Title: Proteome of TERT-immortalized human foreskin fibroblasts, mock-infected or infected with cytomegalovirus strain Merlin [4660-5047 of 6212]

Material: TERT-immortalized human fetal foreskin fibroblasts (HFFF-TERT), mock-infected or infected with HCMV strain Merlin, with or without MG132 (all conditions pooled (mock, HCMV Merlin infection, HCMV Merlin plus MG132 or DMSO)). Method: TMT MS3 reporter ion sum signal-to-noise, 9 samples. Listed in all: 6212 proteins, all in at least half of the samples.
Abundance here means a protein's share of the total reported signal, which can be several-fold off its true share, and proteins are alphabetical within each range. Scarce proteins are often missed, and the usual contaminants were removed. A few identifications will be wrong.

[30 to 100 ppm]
gene	description	organism
ABCB8	Mitochondrial potassium channel ATP-binding subunit	Homo sapiens
ABHD14B	Putative protein-lysine deacylase ABHD14B	Homo sapiens
ABHD16A	Phosphatidylserine lipase ABHD16A	Homo sapiens
ABLIM1	Actin-binding LIM protein 1	Homo sapiens
ABLIM3	Actin-binding LIM protein 3	Homo sapiens
ABT1	Activator of basal transcription 1	Homo sapiens
ACAN	Aggrecan core protein	Homo sapiens
ACD	Adrenocortical dysplasia protein homolog	Homo sapiens
ACTR5	Actin-related protein 5	Homo sapiens
ACTR8	Actin-related protein 8	Homo sapiens
ADCY9	Adenylate cyclase type 9	Homo sapiens
AK4	Adenylate kinase 4, mitochondrial	Homo sapiens
ALG11	GDP-Man:Man(3)GlcNAc(2)-PP-Dol alpha-1,2-mannosyltransferase	Homo sapiens
ALS2	Alsin	Homo sapiens
AMOTL1	Angiomotin-like protein 1	Homo sapiens
ANGEL2	Protein angel homolog 2	Homo sapiens
ANGPTL2	Angiopoietin-related protein 2	Homo sapiens
ANKRD27	Ankyrin repeat domain-containing protein 27	Homo sapiens
ANKRD54	Ankyrin repeat domain-containing protein 54	Homo sapiens
ANXA3	Annexin A3	Homo sapiens
AP1S2	AP-1 complex subunit sigma-2	Homo sapiens
AP3M2	AP-3 complex subunit mu-2	Homo sapiens
AP4E1	AP-4 complex subunit epsilon-1	Homo sapiens
APOBR	Apolipoprotein B receptor	Homo sapiens
APOO	MICOS complex subunit MIC26	Homo sapiens
ARAP3	Arf-GAP with Rho-GAP domain, ANK repeat and PH domain-containing protein 3	Homo sapiens
ARSA	Arylsulfatase A	Homo sapiens
ATG9A	Autophagy-related protein 9A	Homo sapiens
ATP5MF	ATP synthase F(0) complex subunit f, mitochondrial	Homo sapiens
ATP7A	Copper-transporting ATPase 1	Homo sapiens
ATR	Serine/threonine-protein kinase ATR	Homo sapiens
ATXN1	Ataxin-1	Homo sapiens
BCKDHA	2-oxoisovalerate dehydrogenase subunit alpha, mitochondrial	Homo sapiens
BCL2L13	Bcl-2-like protein 13	Homo sapiens
BCL7C	B-cell CLL/lymphoma 7 protein family member C	Homo sapiens
BCS1L	Mitochondrial chaperone BCS1	Homo sapiens
BMP1	Bone morphogenetic protein 1	Homo sapiens
BOLA2	BolA-like protein 2	Homo sapiens
BRAF	Serine/threonine-protein kinase B-raf	Homo sapiens
BRD7	Bromodomain-containing protein 7	Homo sapiens
BRWD1	Bromodomain and WD repeat-containing protein 1	Homo sapiens
BTBD2	BTB/POZ domain-containing protein 2	Homo sapiens
BUB1	Mitotic checkpoint serine/threonine-protein kinase BUB1	Homo sapiens
C11orf98	Uncharacterized protein C11orf98	Homo sapiens
C19orf47	Uncharacterized protein C19orf47	Homo sapiens
C1D	Nuclear nucleic acid-binding protein C1D	Homo sapiens
C1GALT1C1	C1GALT1-specific chaperone 1	Homo sapiens
C1S	Complement C1s subcomponent	Homo sapiens
C5orf22	UPF0489 protein C5orf22	Homo sapiens
C8orf33	UPF0488 protein C8orf33	Homo sapiens
CASC3	Protein CASC3	Homo sapiens
CBLB	E3 ubiquitin-protein ligase CBL-B	Homo sapiens
CBX4	E3 SUMO-protein ligase CBX4	Homo sapiens
CCDC51	Mitochondrial potassium channel	Homo sapiens
CCDC91	Coiled-coil domain-containing protein 91	Homo sapiens
CCND1	G1/S-specific cyclin-D1	Homo sapiens
CD40	Tumor necrosis factor receptor superfamily member 5	Homo sapiens
CDC123	Translation initiation factor eIF2 assembly protein	Homo sapiens
CDK7	Cyclin-dependent kinase 7	Homo sapiens
CDKAL1	Threonylcarbamoyladenosine tRNA methylthiotransferase	Homo sapiens
CEBPB	CCAAT/enhancer-binding protein beta	Homo sapiens
CELSR1	Cadherin EGF LAG seven-pass G-type receptor 1	Homo sapiens
CENPC	Centromere protein C	Homo sapiens
CEP41	Centrosomal protein of 41 kDa	Homo sapiens
CEP89	Centrosomal protein of 89 kDa	Homo sapiens
CHLSN	Protein cholesin	Homo sapiens
CHMP3	Charged multivesicular body protein 3	Homo sapiens
CHMP4A	Charged multivesicular body protein 4a	Homo sapiens
CHMP6	Charged multivesicular body protein 6	Homo sapiens
CHMP7	Charged multivesicular body protein 7	Homo sapiens
CHPF2	Chondroitin sulfate glucuronyltransferase	Homo sapiens
CHRAC1	Chromatin accessibility complex protein 1	Homo sapiens
CHSY1	Chondroitin sulfate synthase 1	Homo sapiens
CHUK	Inhibitor of nuclear factor kappa-B kinase subunit alpha	Homo sapiens
CISD2	CDGSH iron-sulfur domain-containing protein 2	Homo sapiens
CLIC6	Chloride intracellular channel protein 6	Homo sapiens
CLMP	CXADR-like membrane protein	Homo sapiens
COA3	Cytochrome c oxidase assembly factor 3 homolog, mitochondrial	Homo sapiens
COL7A1	Collagen alpha-1(VII) chain	Homo sapiens
COMMD5	COMM domain-containing protein 5	Homo sapiens
COMMD7	COMM domain-containing protein 7	Homo sapiens
CPM	Carboxypeptidase M	Homo sapiens
CREB3L2	Cyclic AMP-responsive element-binding protein 3-like protein 2	Homo sapiens
CRISPLD2	Cysteine-rich secretory protein LCCL domain-containing 2	Homo sapiens
CSGALNACT2	Chondroitin sulfate N-acetylgalactosaminyltransferase 2	Homo sapiens
CSNK1E	Casein kinase I isoform epsilon	Homo sapiens
CUSTOS	Protein CUSTOS	Homo sapiens
CWC25	Pre-mRNA-splicing factor CWC25 homolog	Homo sapiens
CYGB	Cytoglobin	Homo sapiens
DCBLD1	Discoidin, CUB and LCCL domain-containing protein 1	Homo sapiens
DCHS1	Protocadherin-16	Homo sapiens
DCUN1D3	DCN1-like protein 3	Homo sapiens
DDHD2	Triacylglycerol hydrolase DDHD2	Homo sapiens
DENND1A	DENN domain-containing protein 1A	Homo sapiens
DENND5A	DENN domain-containing protein 5A	Homo sapiens
DGCR8	Microprocessor complex subunit DGCR8	Homo sapiens
DHDDS	Dehydrodolichyl diphosphate synthase complex subunit DHDDS	Homo sapiens
DHRS3	Short-chain dehydrogenase/reductase 3	Homo sapiens
DLGAP5	Disks large-associated protein 5	Homo sapiens
DNAJB9	DnaJ homolog subfamily B member 9	Homo sapiens
DNAJC21	DnaJ homolog subfamily C member 21	Homo sapiens
DNAJC5	DnaJ homolog subfamily C member 5	Homo sapiens
DPY19L1	Protein C-mannosyl-transferase DPY19L1	Homo sapiens
DTD1	D-aminoacyl-tRNA deacylase 1	Homo sapiens
DUSP14	Dual specificity protein phosphatase 14	Homo sapiens
DUT	Deoxyuridine 5'-triphosphate nucleotidohydrolase	Human cytomegalovirus
DYNC2H1	Cytoplasmic dynein 2 heavy chain 1	Homo sapiens
EFEMP2	EGF-containing fibulin-like extracellular matrix protein 2	Homo sapiens
EHMT2	Histone-lysine N-methyltransferase EHMT2	Homo sapiens
EMG1	Ribosomal RNA small subunit methyltransferase NEP1	Homo sapiens
EPB41L3	Band 4.1-like protein 3	Homo sapiens
EPHB3	Ephrin type-B receptor 3	Homo sapiens
EVI5L	EVI5-like protein	Homo sapiens
EXTL3	Exostosin-like 3	Homo sapiens
EYA3	Protein phosphatase EYA3	Homo sapiens
EZH2	Histone-lysine N-methyltransferase EZH2	Homo sapiens
F13A1	Coagulation factor XIII A chain	Homo sapiens
FAHD2A	Oxaloacetate tautomerase FAHD2A, mitochondrial	Homo sapiens
FAM111A	Serine protease FAM111A	Homo sapiens
FAM118A	Protein FAM118A	Homo sapiens
FAM133B	Protein FAM133B	Homo sapiens
FAM162A	Protein FAM162A	Homo sapiens
FAM193A	Protein FAM193A	Homo sapiens
FAM32A	Protein FAM32A	Homo sapiens
FBXO22	F-box only protein 22	Homo sapiens
FDX2	Ferredoxin-2, mitochondrial	Homo sapiens
FGD1	FYVE, RhoGEF and PH domain-containing protein 1	Homo sapiens
FHIP1B	FHF complex subunit HOOK-interacting protein 1B	Homo sapiens
FMN2	Formin-2	Homo sapiens
FOXJ3	Forkhead box protein J3	Homo sapiens
FOXO3	Forkhead box protein O3	Homo sapiens
FZR1	Fizzy-related protein homolog	Homo sapiens
GALNT1	Polypeptide N-acetylgalactosaminyltransferase 1	Homo sapiens
GCSH	Glycine cleavage system H protein, mitochondrial	Homo sapiens
GHDC	GH3 domain-containing protein	Homo sapiens
GLCE	D-glucuronyl C5-epimerase	Homo sapiens
GLT8D2	Glycosyltransferase 8 domain-containing protein 2	Homo sapiens
GM2A	Ganglioside GM2 activator	Homo sapiens
GOLM1	Golgi membrane protein 1	Homo sapiens
GPATCH1	G patch domain-containing protein 1	Homo sapiens
GRAMD2B	GRAM domain-containing protein 2B	Homo sapiens
GRB10	Growth factor receptor-bound protein 10	Homo sapiens
GTF2E1	General transcription factor IIE subunit 1	Homo sapiens
GTF2E2	Transcription initiation factor IIE subunit beta	Homo sapiens
GTF2H5	General transcription factor IIH subunit 5	Homo sapiens
H1-10	Histone H1.10	Homo sapiens
HBP1	HMG box-containing protein 1	Homo sapiens
HCCS	Holocytochrome c-type synthase	Homo sapiens
HPS6	BLOC-2 complex member HPS6	Homo sapiens
IFT20	Intraflagellar transport protein 20 homolog	Homo sapiens
IGF1R	Insulin-like growth factor 1 receptor	Homo sapiens
IGFBP4	Insulin-like growth factor-binding protein 4	Homo sapiens
INA	Alpha-internexin	Homo sapiens
INPP4A	Inositol polyphosphate-4-phosphatase type I A	Homo sapiens
INSR	Insulin receptor	Homo sapiens
INTS8	Integrator complex subunit 8	Homo sapiens
IRAK4	Interleukin-1 receptor-associated kinase 4	Homo sapiens
IRF9	Interferon regulatory factor 9	Homo sapiens
ITM2B	Integral membrane protein 2B	Homo sapiens
JAG1	Protein jagged-1	Homo sapiens
JUND	Transcription factor JunD	Homo sapiens
KATNA1	Katanin p60 ATPase-containing subunit A1	Homo sapiens
KATNIP	Katanin-interacting protein	Homo sapiens
KCTD5	BTB/POZ domain-containing protein KCTD5	Homo sapiens
KDELR3	ER lumen protein-retaining receptor 3	Homo sapiens
KDM6A	Lysine-specific demethylase 6A	Homo sapiens
KHDC4	KH homology domain-containing protein 4	Homo sapiens
KIF14	Kinesin-like protein KIF14	Homo sapiens
KIF2C	Kinesin-like protein KIF2C	Homo sapiens
KIF3B	Kinesin-like protein KIF3B	Homo sapiens
KIF7	Kinesin-like protein KIF7	Homo sapiens
KLHL9	Kelch-like protein 9	Homo sapiens
LAMA5	Laminin subunit alpha-5	Homo sapiens
LAMTOR5	Ragulator complex protein LAMTOR5	Homo sapiens
LETMD1	LETM1 domain-containing protein 1	Homo sapiens
LGALS3BP	Galectin-3-binding protein	Homo sapiens
LIN7C	Protein lin-7 homolog C	Homo sapiens
LMBRD2	G-protein coupled receptor-associated protein LMBRD2	Homo sapiens
LOXL3	Lysyl oxidase homolog 3	Homo sapiens
LPCAT3	Lysophospholipid acyltransferase 5	Homo sapiens
LRCH2	Leucine-rich repeat and calponin homology domain-containing protein 2	Homo sapiens
LRP8	Low-density lipoprotein receptor-related protein 8	Homo sapiens
LRRC42	Leucine-rich repeat-containing protein 42	Homo sapiens
LTO1	Protein LTO1 homolog	Homo sapiens
LYSMD1	LysM and putative peptidoglycan-binding domain-containing protein 1	Homo sapiens
MAD2L1	Mitotic spindle assembly checkpoint protein MAD2A	Homo sapiens
MAD2L1BP	MAD2L1-binding protein	Homo sapiens
MAGED4	Melanoma-associated antigen D4	Homo sapiens
MAP2K4	Dual specificity mitogen-activated protein kinase kinase 4	Homo sapiens
MAP2K6	Dual specificity mitogen-activated protein kinase kinase 6	Homo sapiens
MAP3K4	Mitogen-activated protein kinase kinase kinase 4	Homo sapiens
MAST4	Microtubule-associated serine/threonine-protein kinase 4	Homo sapiens
MBD2	Methyl-CpG-binding domain protein 2	Homo sapiens
MCFD2	Multiple coagulation factor deficiency protein 2	Homo sapiens
MCL1	Induced myeloid leukemia cell differentiation protein Mcl-1	Homo sapiens
MDP1	Magnesium-dependent phosphatase 1	Homo sapiens
MECR	Enoyl-[acyl-carrier-protein] reductase, mitochondrial	Homo sapiens
MEF2D	Myocyte-specific enhancer factor 2D	Homo sapiens
MEPCE	7SK snRNA methylphosphate capping enzyme	Homo sapiens
METTL16	RNA N(6)-adenosine-methyltransferase METTL16	Homo sapiens
METTL26	Methyltransferase-like 26	Homo sapiens
METTL5	rRNA N(6)-adenosine-methyltransferase METTL5	Homo sapiens
MICALL2	MICAL-like protein 2	Homo sapiens
MLYCD	Malonyl-CoA decarboxylase, mitochondrial	Homo sapiens
MORF4L2	Mortality factor 4-like protein 2	Homo sapiens
MPZL1	Myelin protein zero-like protein 1	Homo sapiens
MRAS	Ras-related protein M-Ras	Homo sapiens
MROH1	Maestro heat-like repeat-containing protein family member 1	Homo sapiens
MRPL21	Large ribosomal subunit protein bL21m	Homo sapiens
MRPL44	Large ribosomal subunit protein mL44	Homo sapiens
MRPS26	Small ribosomal subunit protein mS26	Homo sapiens
MRPS28	Small ribosomal subunit protein bS1m	Homo sapiens
MRPS30	Large ribosomal subunit protein mL65	Homo sapiens
MRTFB	Myocardin-related transcription factor B	Homo sapiens
MSRB2	Methionine-R-sulfoxide reductase B2, mitochondrial	Homo sapiens
MT1E	Metallothionein-1E	Homo sapiens
MTHFR	Methylenetetrahydrofolate reductase (NADPH)	Homo sapiens
MVK	Mevalonate kinase	Homo sapiens
MYL9	Myosin regulatory light polypeptide 9	Homo sapiens
NABP2	SOSS complex subunit B1	Homo sapiens
NCOA2	Nuclear receptor coactivator 2	Homo sapiens
NCOA6	Nuclear receptor coactivator 6	Homo sapiens
NDUFB4	NADH dehydrogenase [ubiquinone] 1 beta subcomplex subunit 4	Homo sapiens
NEK4	Serine/threonine-protein kinase Nek4	Homo sapiens
NFX1	Transcriptional repressor NF-X1	Homo sapiens
NGDN	Neuroguidin	Homo sapiens
NHSL3	NHS-like protein 3	Homo sapiens
NMNAT1	Nicotinamide/nicotinic acid mononucleotide adenylyltransferase 1	Homo sapiens
NOA1	Nitric oxide-associated protein 1	Homo sapiens
NRF1	Nuclear respiratory factor 1	Homo sapiens
NRIP3	Nuclear receptor-interacting protein 3	Homo sapiens
NSMCE1	Non-structural maintenance of chromosomes element 1 homolog	Homo sapiens
NSUN4	5-cytosine rRNA methyltransferase NSUN4	Homo sapiens
NUDT1	Oxidized purine nucleoside triphosphate hydrolase	Homo sapiens
NUP42	Nucleoporin NUP42	Homo sapiens
OFD1	Centriole and centriolar satellite protein OFD1	Homo sapiens
ORC4	Origin recognition complex subunit 4	Homo sapiens
ORC6	Origin recognition complex subunit 6	Homo sapiens
OXR1	Oxidation resistance protein 1	Homo sapiens
OXSM	3-oxoacyl-[acyl-carrier-protein] synthase, mitochondrial	Homo sapiens
PANK2	Pantothenate kinase 2, mitochondrial	Homo sapiens
PANX1	Pannexin-1	Homo sapiens
PARG	Poly(ADP-ribose) glycohydrolase	Homo sapiens
PARS2	Probable proline--tRNA ligase, mitochondrial	Homo sapiens
PBX1	Pre-B-cell leukemia transcription factor 1	Homo sapiens
PBX3	Pre-B-cell leukemia transcription factor 3	Homo sapiens
PCTP	Phosphatidylcholine transfer protein	Homo sapiens
PDE1C	Dual specificity calcium/calmodulin-dependent 3',5'-cyclic nucleotide phosphodiesterase 1C	Homo sapiens
PEAR1	Platelet endothelial aggregation receptor 1	Homo sapiens
PGAM5	Serine/threonine-protein phosphatase PGAM5, mitochondrial	Homo sapiens
PGP	Glycerol-3-phosphate phosphatase	Homo sapiens
PI4K2B	Phosphatidylinositol 4-kinase type 2-beta	Homo sapiens
PIKFYVE	1-phosphatidylinositol 3-phosphate 5-kinase	Homo sapiens
PKIG	cAMP-dependent protein kinase inhibitor gamma	Homo sapiens
PLXNA3	Plexin-A3	Homo sapiens
PM20D2	Xaa-Arg dipeptidase	Homo sapiens
POLR1D	DNA-directed RNA polymerases I and III subunit RPAC2	Homo sapiens
POLR2E	DNA-directed RNA polymerases I, II, and III subunit RPABC1	Homo sapiens
POLR3D	DNA-directed RNA polymerase III subunit RPC4	Homo sapiens
POLR3E	DNA-directed RNA polymerase III subunit RPC5	Homo sapiens
PPAN	Suppressor of SWI4 1 homolog	Homo sapiens
PPP1R13L	RelA-associated inhibitor	Homo sapiens
PPP2R5A	Serine/threonine-protein phosphatase 2A 56 kDa regulatory subunit alpha isoform	Homo sapiens
PPP4R3B	Serine/threonine-protein phosphatase 4 regulatory subunit 3B	Homo sapiens
PREB	Guanine nucleotide-exchange factor SEC12	Homo sapiens
PRIM1	DNA primase small subunit	Homo sapiens
PSD3	PH and SEC7 domain-containing protein 3	Homo sapiens
PTDSS2	Phosphatidylserine synthase 2	Homo sapiens
PYCR3	Pyrroline-5-carboxylate reductase 3	Homo sapiens
RAB33B	Ras-related protein Rab-33B	Homo sapiens
RAB4A	Ras-related protein Rab-4A	Homo sapiens
RABEPK	Rab9 effector protein with kelch motifs	Homo sapiens
RABGAP1L	Rab GTPase-activating protein 1-like	Homo sapiens
RALGPS2	Ras-specific guanine nucleotide-releasing factor RalGPS2	Homo sapiens
RAMAC	RNA guanine-N7 methyltransferase activating subunit	Homo sapiens
RASAL2	Ras GTPase-activating protein nGAP	Homo sapiens
REEP4	Receptor expression-enhancing protein 4	Homo sapiens
RHPN2	Rhophilin-2	Homo sapiens
RIMOC1	RAB7A-interacting MON1-CCZ1 complex subunit 1	Homo sapiens
RNASEH2B	Ribonuclease H2 subunit B	Homo sapiens
RNF11	RING finger protein 11	Homo sapiens
RNF114	E3 ubiquitin-protein ligase RNF114	Homo sapiens
RNPS1	RNA-binding protein with serine-rich domain 1	Homo sapiens
RPAP2	Putative RNA polymerase II subunit B1 CTD phosphatase RPAP2	Homo sapiens
RPS6KA5	Ribosomal protein S6 kinase alpha-5	Homo sapiens
RPS6KB2	Ribosomal protein S6 kinase beta-2	Homo sapiens
RTL8C	Retrotransposon Gag-like protein 8C	Homo sapiens
RTN4IP1	NAD(P)H oxidoreductase RTN4IP1, mitochondrial	Homo sapiens
SCLY	Selenocysteine lyase	Homo sapiens
SDC2	Syndecan-2	Homo sapiens
SEMA4C	Semaphorin-4C	Homo sapiens
SENP7	Sentrin-specific protease 7	Homo sapiens
SESTD1	SEC14 domain and spectrin repeat-containing protein 1	Homo sapiens
SF3B6	Splicing factor 3B subunit 6	Homo sapiens
SFSWAP	Splicing factor, suppressor of white-apricot homolog	Homo sapiens
SGPP1	Sphingosine-1-phosphate phosphatase 1	Homo sapiens
SHFL	Shiftless antiviral inhibitor of ribosomal frameshifting protein	Homo sapiens
SIPA1	Signal-induced proliferation-associated protein 1	Homo sapiens
SLC1A4	Neutral amino acid transporter A	Homo sapiens
SLC30A6	Zinc transporter 6	Homo sapiens
SLC39A14	Metal cation symporter ZIP14	Homo sapiens
SLC67A1	Solute carrier family 67 member A1	Homo sapiens
SLX9	Ribosome biogenesis protein SLX9 homolog	Homo sapiens
SMAD3	Mothers against decapentaplegic homolog 3	Homo sapiens
SMARCD3	SWI/SNF-related matrix-associated actin-dependent regulator of chromatin subfamily D member 3	Homo sapiens
SMPD1	Sphingomyelin phosphodiesterase	Homo sapiens
SMYD3	Histone-lysine N-methyltransferase SMYD3	Homo sapiens
SNX27	Sorting nexin-27	Homo sapiens
SNX7	Sorting nexin-7	Homo sapiens
SOX7	Transcription factor SOX-7	Homo sapiens
SP110	Sp110 nuclear body protein	Homo sapiens
SPC25	Kinetochore protein Spc25	Homo sapiens
SPG21	Maspardin	Homo sapiens
SPOCK1	Testican-1	Homo sapiens
SSH1	Protein phosphatase Slingshot homolog 1	Homo sapiens
STAMBPL1	AMSH-like protease	Homo sapiens
STAT5A	Signal transducer and activator of transcription 5A	Homo sapiens
STK11	Serine/threonine-protein kinase STK11	Homo sapiens
STRN4	Striatin-4	Homo sapiens
STX2	Syntaxin-2	Homo sapiens
SUMF1	Formylglycine-generating enzyme	Homo sapiens
TAF2	Transcription initiation factor TFIID subunit 2	Homo sapiens
TANK	TRAF family member-associated NF-kappa-B activator	Homo sapiens
TAX1BP3	Tax1-binding protein 3	Homo sapiens
TBC1D17	TBC1 domain family member 17	Homo sapiens
TBC1D20	TBC1 domain family member 20	Homo sapiens
TECPR2	Tectonin beta-propeller repeat-containing protein 2	Homo sapiens
THADA	tRNA (32-2'-O)-methyltransferase regulator THADA	Homo sapiens
THAP12	52 kDa repressor of the inhibitor of the protein kinase	Homo sapiens
TIA1	Cytotoxic granule associated RNA binding protein TIA1	Homo sapiens
TIMM10B	Mitochondrial import inner membrane translocase subunit Tim10 B	Homo sapiens
TM9SF1	Transmembrane 9 superfamily member 1	Homo sapiens
TMEM109	Voltage-gated monoatomic cation channel TMEM109	Homo sapiens
TMEM165	Putative divalent cation/proton antiporter TMEM165	Homo sapiens
TMEM33	Transmembrane protein 33	Homo sapiens
TMEM59	Transmembrane protein 59	Homo sapiens
TMLHE	Trimethyllysine dioxygenase, mitochondrial	Homo sapiens
TMT1A	Thiol S-methyltransferase TMT1A	Homo sapiens
TNFRSF11B	Tumor necrosis factor receptor superfamily member 11B	Homo sapiens
TNRC18	Trinucleotide repeat-containing gene 18 protein	Homo sapiens
TRAF7	E3 ubiquitin-protein ligase TRAF7	Homo sapiens
TRAPPC2	Trafficking protein particle complex subunit 2	Homo sapiens
TRAPPC3	Trafficking protein particle complex subunit 3	Homo sapiens
TRIM38	E3 ubiquitin-protein ligase TRIM38	Homo sapiens
TRIM44	Tripartite motif-containing protein 44	Homo sapiens
TRIR	Telomerase RNA component interacting RNase	Homo sapiens
TRO	Trophinin	Homo sapiens
TSPO	Translocator protein	Homo sapiens
TSPYL5	Testis-specific Y-encoded-like protein 5	Homo sapiens
TSR3	18S rRNA aminocarboxypropyltransferase	Homo sapiens
TTC39C	Tetratricopeptide repeat protein 39C	Homo sapiens
TTC5	Tetratricopeptide repeat protein 5	Homo sapiens
TUBA4A	Tubulin alpha-4A chain	Homo sapiens
TUSC2	Tumor suppressor candidate 2	Homo sapiens
TUT4	Terminal uridylyltransferase 4	Homo sapiens
UBE2F	NEDD8-conjugating enzyme UBE2F	Homo sapiens
UBQLN4	Ubiquilin-4	Homo sapiens
UIMC1	BRCA1-A complex subunit RAP80	Homo sapiens
UL150	Uncharacterized protein UL150	Human cytomegalovirus
UL23	Tegument protein UL23	Human cytomegalovirus
UL49	Protein UL49	Human cytomegalovirus
UL70	DNA primase	Human cytomegalovirus
UNC119	Protein unc-119 homolog A	Homo sapiens
UNG	Uracil-DNA glycosylase	Homo sapiens
UPP1	Uridine phosphorylase 1	Homo sapiens
URGCP	Up-regulator of cell proliferation	Homo sapiens
URI1	Unconventional prefoldin RPB5 interactor 1	Homo sapiens
US6	Unique short US6 glycoprotein	Human cytomegalovirus
US9	Membrane glycoprotein US9	Human cytomegalovirus
USP16	Ubiquitin carboxyl-terminal hydrolase 16	Homo sapiens
VASN	Vasorin	Homo sapiens
VMP1	Vacuole membrane protein 1	Homo sapiens
WBP2	WW domain-binding protein 2	Homo sapiens
WDFY3	WD repeat and FYVE domain-containing protein 3	Homo sapiens
WDR45	WD repeat domain phosphoinositide-interacting protein 4	Homo sapiens
WDR45B	WD repeat domain phosphoinositide-interacting protein 3	Homo sapiens
XBP1	X-box-binding protein 1	Homo sapiens
XIAP	E3 ubiquitin-protein ligase XIAP	Homo sapiens
YIPF5	Protein YIPF5	Homo sapiens
ZBTB20	Zinc finger and BTB domain-containing protein 20	Homo sapiens
ZBTB21	Zinc finger and BTB domain-containing protein 21	Homo sapiens
ZC3H12C	Probable ribonuclease ZC3H12C	Homo sapiens
ZC3HAV1L	Zinc finger CCCH-type antiviral protein 1-like	Homo sapiens
ZFAND1	AN1-type zinc finger protein 1	Homo sapiens
ZFYVE19	Abscission/NoCut checkpoint regulator	Homo sapiens
ZMAT2	Zinc finger matrin-type protein 2	Homo sapiens
ZNF330	Zinc finger protein 330	Homo sapiens
ZNF706	Zinc finger protein 706	Homo sapiens